**Mus musculus Ide (Insulin-degrading enzyme) (entries 1 to 224 of 449)**

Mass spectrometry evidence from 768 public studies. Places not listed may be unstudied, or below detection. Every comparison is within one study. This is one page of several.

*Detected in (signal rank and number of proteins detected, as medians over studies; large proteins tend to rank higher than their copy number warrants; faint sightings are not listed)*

cerebral microvessels | #25 of 2300 (1 study)
N9 microglia | #160 of 6300 (1 study)
B16 cells | #160 of 5600 (1 study)
NSC-34 cells | #180 of 6300 (1 study)
paw skin | #220 of 6900 (2 studies, 190 to 240)
saliva | #140 of 2700 (1 study)
spinal cord neural stem cells | #210 of 5400 (1 study)
B16-F10 cells | #280 of 7400 (1 study)
KPK cells | #200 of 3700 (1 study)
immortalized macrophages | #230 of 4900 (1 study)
blood progenitor cells | #300 of 8300 (1 study)
primary neurons | #340 of 9200 (1 study)
Ba/F3 cells | #250 of 4900 (3 studies, 190 to 330)
LM3 cells | #290 of 5800 (1 study)
LLC cells | #300 of 5500 (1 study)
lung fibroblasts | #350 of 7100 (1 study)
lens fiber cells | #210 of 2300 (1 study)
cortical cultures (Mus musculus with Human alphaherpesvirus 1) | #290 of 4100 (1 study)
ML-1 cells | #390 of 7000 (1 study)
cancer-associated fibroblasts | #360 of 5500 (1 study)
cortical cultures | #310 of 4200 (1 study)
skin | #250 of 2600 (4 studies, 86 to 470)
MH22a cells | #400 of 6300 (1 study)
ear dermis | #240 of 2000 (1 study)
diaphragm | #420 of 6100 (1 study)
hippocampal slice culture | #230 of 1800 (1 study)
kidney (Mus musculus with Mouse kidney parvovirus) | #250 of 2100 (1 study)
back skin | #330 of 3600 (1 study)
lens | #310 of 3100 (2 studies, 260 to 350)
reticulocytes | #250 of 2000 (1 study)
AML12 cells | #370 of 4100 (3 studies, 250 to 600)
bone marrow pro/pre-B cells | #370 of 4200 (1 study)
mini-oocytes | #450 of 6000 (1 study)
cortical astrocytes | #370 of 3900 (2 studies, 190 to 540)
forepaw | #360 of 3500 (1 study)
lymph node T cells | #520 of 7000 (1 study)
C2C12 cells | #490 of 6100 (2 studies, 470 to 520)
activated CD4+ T cells | #430 of 4600 (2 studies, 380 to 480)
posterior presomitic mesoderm | #560 of 7400 (1 study)
gastruloids | #480 of 5000 (1 study)
embryo head | #600 of 7400 (1 study)
anterior presomitic mesoderm | #610 of 7500 (1 study)
neocortex | #520 of 5100 (1 study)
iKras PDAC cells | #520 of 5100 (1 study)
pancreas | #600 of 7000 (3 studies, 480 to 1200)
IMG microglial cells | #650 of 7700 (2 studies, 590 to 700)
colon epithelial cells | #570 of 5800 (4 studies, 530 to 1900)
activated splenocytes | #540 of 5000 (1 study)
muscle satellite cells | #400 of 2700 (1 study)
back skin dermis | #340 of 1900 (1 study)
spinal cord stem cell cultures | #540 of 4900 (1 study)
γδT17 cells | #610 of 6100 (1 study)
T cells | #620 of 6100 (3 studies, 500 to 880)
activated B cells | #710 of 7800 (2 studies, 590 to 830)
forebrain | #700 of 7600 (1 study)
bone marrow-derived macrophages (Mus musculus with Mycobacterium avium) | #380 of 2100 (1 study)
Y1 cells | #490 of 3400 (1 study)
spleen T cells | #490 of 3300 (1 study)
AML cells | #640 of 5600 (1 study)
bEnd.3 cells | #620 of 5300 (2 studies, 600 to 650)
somites | #750 of 7500 (1 study)
tenocytes | #680 of 6200 (1 study)
Th17 cells | #590 of 4600 (2 studies, 500 to 680)
pancreatic cancer cells | #740 of 7100 (1 study)
bone marrow inflammatory monocytes | #720 of 6700 (1 study)
fibroblasts | #720 of 6400 (2 studies, 640 to 800)
small cell lung cancer cells | #680 of 5700 (1 study)
ovary | #750 of 6900 (2 studies, 710 to 780)
submandibular gland | #560 of 3900 (1 study)
Th2 cells | #760 of 7200 (2 studies, 600 to 920)
skin fibroblasts | #670 of 5400 (1 study)
preCFU-E bone marrow progenitors | #610 of 4400 (1 study)
rectus femoris muscle | #470 of 2700 (1 study)
KP-1 cells | #550 of 3600 (1 study)
ascites | #350 of 1500 (2 studies, 260 to 450)
neuroblastoma tumor | #840 of 8200 (2 studies, 620 to 1100)
BV-2 cells | #730 of 6000 (5 studies, 280 to 1100)
hippocampal neurons | #810 of 7300 (2 studies, 370 to 1300)
stomach | #860 of 7700 (3 studies, 790 to 1200)
cytotoxic T cells | #790 of 6600 (5 studies, 630 to 1000)
spermatogonia | #750 of 5900 (2 studies, 580 to 920)
kidney medullary cells | #640 of 4200 (1 study)
blood basophils | #610 of 3700 (1 study)
preosteoclasts | #740 of 5600 (1 study)
NIH-3T3 cells | #680 of 4600 (8 studies, middle half 550 to 900)
Paneth cells | #690 of 4600 (1 study)
cardiac endothelial cells | #480 of 2100 (1 study)
granulosa cells | #580 of 3200 (1 study)
bronchoalveolar lavage fluid | #450 of 1900 (2 studies, 340 to 560)
lung adenocarcinoma cells | #780 of 5500 (1 study)
thalamus | #980 of 8800 (1 study)
leukemia stem cells | #820 of 6100 (2 studies, 510 to 1100)
Paneth cells (Mus musculus with Salmonella enterica) | #710 of 4600 (1 study)
colonic mucus | #420 of 1500 (1 study)
CD8+ T cells | #870 of 6500 (15 studies, middle half 690 to 1100)
reprogrammed hepatocytes | #670 of 3800 (1 study)
alveolar type 2 cells | #660 of 3700 (1 study)
ileum | #680 of 3800 (2 studies, 360 to 990)
peritoneal mast cells | #750 of 4700 (1 study)
colon epithelium (Mus musculus with Citrobacter rodentium) | #890 of 6300 (1 study)
natural killer cells | #760 of 4600 (2 studies, 630 to 890)
NCU10K cells | #680 of 3600 (1 study)
muscle | #670 of 3500 (2 studies, 380 to 960)
neural stem cells | #680 of 3600 (4 studies, 380 to 1700)
lineage-negative bone marrow cells | #720 of 4000 (1 study)
glomeruli | #1100 of 9700 (1 study)
MutuDC cells | #920 of 6400 (1 study)
MIN6 cells | #870 of 5600 (2 studies, 520 to 1200)
CLU177 cells | #750 of 4100 (1 study)
preMegE bone marrow progenitors | #760 of 4200 (1 study)
cardiac outflow tract | #920 of 6200 (1 study)
brown adipose tissue | #730 of 3800 (12 studies, middle half 610 to 920)
pancreatic epithelial cells | #870 of 5400 (1 study)
hepatoma cells | #1100 of 8600 (1 study)
intestinal organoids | #820 of 4600 (3 studies, 430 to 960)
astrocytes | #1000 of 6800 (2 studies, 870 to 1100)
sperm | #800 of 4200 (3 studies, 540 to 1100)
lymph node fibroblastic reticular cells | #650 of 2800 (1 study)
immortalized bone marrow-derived macrophages | #850 of 4800 (4 studies, 440 to 2100)
neural progenitor cells | #840 of 4600 (2 studies, 710 to 980)
thymus | #1100 of 7800 (3 studies, 940 to 1700)
muscle-tendon junction | #730 of 3400 (1 study)
neural retina | #990 of 6200 (2 studies, 790 to 1200)
podocytes | #940 of 5500 (2 studies, 450 to 1400)
subcutaneous white adipose tissue | #1000 of 6100 (3 studies, 920 to 1500)
pre-B cells | #700 of 3000 (2 studies, 430 to 970)
right atrium | #950 of 5500 (2 studies, 740 to 1200)
pluripotent stem cells | #1100 of 7000 (1 study)
hematopoietic progenitor cells | #1000 of 6600 (1 study)
lung tumor | #910 of 5000 (2 studies, 780 to 1000)
left atrium | #940 of 5300 (2 studies, 710 to 1200)
RAW264.7 cells (Mus musculus with Streptococcus suis) | #690 of 2800 (1 study)
small intestine | #930 of 5200 (3 studies, 450 to 1000)
liver sinusoidal endothelial cells | #1100 of 6500 (1 study)
colon (Mus musculus with Citrobacter rodentium) | #910 of 4700 (1 study)
tear fluid | #480 of 1300 (2 studies, 380 to 580)
E0771 cells | #1000 of 6000 (1 study)
proximal colon | #1000 of 5900 (1 study)
embryonic fibroblasts | #970 of 5300 (24 studies, middle half 710 to 1200)
retinal progenitor cells | #930 of 4700 (1 study)
sublingual gland | #840 of 3900 (1 study)
spinal cord macrophages | #1200 of 8400 (1 study)
CGR8 cells | #1100 of 6000 (1 study)
jejunum | #1000 of 5400 (3 studies, 790 to 1800)
liver | #930 of 4600 (92 studies, middle half 670 to 1300)
T-cell blasts | #880 of 4100 (1 study)
pancreatic cancer organoids | #980 of 5100 (1 study)
Neuro-2a cells | #1200 of 6900 (3 studies, 570 to 4200)
MPC3 cells | #700 of 2500 (1 study)
hepatocytes | #1000 of 5300 (4 studies, 420 to 1400)
mIMCD-3 cells | #1000 of 5100 (2 studies, 880 to 1100)
midbrain | #1000 of 5100 (1 study)
embryo | #1000 of 5400 (2 studies, 940 to 1100)
pancreatic islets | #1200 of 7200 (4 studies, 1000 to 2300)
CD4+ T cells | #1100 of 6100 (9 studies, middle half 850 to 1400)
fetal liver HSPCs | #880 of 3800 (1 study)
full-grown oocytes | #890 of 3800 (2 studies, 700 to 1100)
embryonic stem cells | #1000 of 4900 (26 studies, middle half 620 to 1100)
GT1-7 cells | #880 of 3700 (1 study)
distal colon | #1100 of 6000 (1 study)
bone marrow neutrophils | #890 of 3700 (4 studies, 400 to 1400)
cortico-hippocampal neurons | #900 of 3800 (1 study)
skeletal muscle | #840 of 3200 (16 studies, middle half 730 to 960)
epididymal white adipose tissue | #1100 of 5500 (4 studies, 700 to 1500)
head | #1100 of 5800 (1 study)
EpH4 cells | #630 of 1800 (1 study)
spleen | #1200 of 6300 (12 studies, middle half 1000 to 1400)
testis | #1100 of 5500 (8 studies, middle half 860 to 1300)
macrophages | #1100 of 5500 (2 studies, 820 to 1400)
BMA3.1A7 cells | #1100 of 5500 (1 study)
lung tumor-derived cells | #650 of 1800 (1 study)
soleus muscle | #1000 of 4500 (6 studies, 560 to 1900)
bone marrow monocytes | #980 of 4100 (1 study)
spermatocytes | #1300 of 7000 (1 study)
dendritic cells | #360 of 560 (1 study)
MEF cells | #1100 of 5100 (1 study)
RAW264.7 cells | #1100 of 5100 (4 studies, 750 to 1300)
Hoxb8-derived macrophages | #1100 of 5100 (2 studies, 1000 to 1200)
bone marrow-derived macrophages | #1100 of 5100 (11 studies, middle half 610 to 1500)
kidney | #1100 of 5100 (25 studies, middle half 940 to 1400)
cardiomyocytes | #990 of 3900 (2 studies, 960 to 1000)
Hoxb8 progenitor cells | #1100 of 4800 (1 study)
lung | #1200 of 5800 (17 studies, middle half 850 to 1800)
LSK hematopoietic stem and progenitor cells | #620 of 1500 (1 study)
calvarial osteoblasts | #1100 of 4800 (1 study)
tendon | #880 of 3000 (2 studies, 720 to 1000)
nucleus accumbens | #1200 of 5400 (1 study)
naive CD8+ T cells | #1100 of 4700 (2 studies, 980 to 1300)
renal proximal tubule cells | #740 of 2000 (1 study)
cortical thymic epithelial cells | #890 of 2900 (1 study)
adipose tissue | #1300 of 6500 (1 study)
right ventricle | #1200 of 4900 (3 studies, 830 to 1300)
muscle stem cells | #1300 of 5900 (2 studies, 500 to 2000)
cornea | #560 of 1100 (1 study)
hematopoietic stem cells | #1200 of 5100 (2 studies, 1000 to 1400)
gonadal white adipocytes | #1500 of 7600 (1 study)
C2C12 myoblasts | #700 of 1700 (1 study)
aorta | #1100 of 4000 (4 studies, 370 to 1600)
heart left ventricle | #1000 of 3500 (4 studies, 620 to 1800)
mammary tumor cells | #900 of 2800 (2 studies, 670 to 1100)
heart infarct border zone | #930 of 2900 (1 study)
late 2-cell embryo | #1300 of 5200 (2 studies, 920 to 1600)
gastrocnemius muscle | #970 of 3100 (6 studies, 860 to 1800)
large intestine | #1500 of 7300 (1 study)
Pfa1 embryonic fibroblasts | #780 of 1900 (1 study)
peritoneal macrophages | #1500 of 6800 (1 study)
blastocyst | #1200 of 4300 (4 studies, 1000 to 2200)
thoracic aorta | #1600 of 7900 (1 study)
induced regulatory T cells | #1100 of 3800 (1 study)
round spermatids | #1400 of 6100 (2 studies, 1000 to 1800)
bone marrow | #1200 of 4400 (4 studies, 820 to 1400)
alveolar macrophages | #1100 of 4000 (1 study)
spleen B cells | #1400 of 5900 (2 studies, 1200 to 1600)
gonadal adipose tissue | #1500 of 6400 (1 study)
late 1-cell embryo | #1300 of 5200 (2 studies, 940 to 1700)
intestine | #1400 of 6000 (4 studies, 380 to 3100)
mixed forebrain culture | #1100 of 3300 (1 study)
retina | #1200 of 4500 (11 studies, middle half 920 to 1600)
embryonic cerebral cortex | #1500 of 6200 (2 studies, 990 to 2000)
kidney tubules | #1500 of 6100 (2 studies, 1400 to 1600)
lung neutrophils | #1200 of 4000 (2 studies, 990 to 1400)
inhibitory forebrain neurons | #1200 of 3800 (1 study)
primary hepatocytes | #1300 of 4900 (2 studies, 950 to 1700)
calvaria | #1300 of 4600 (1 study)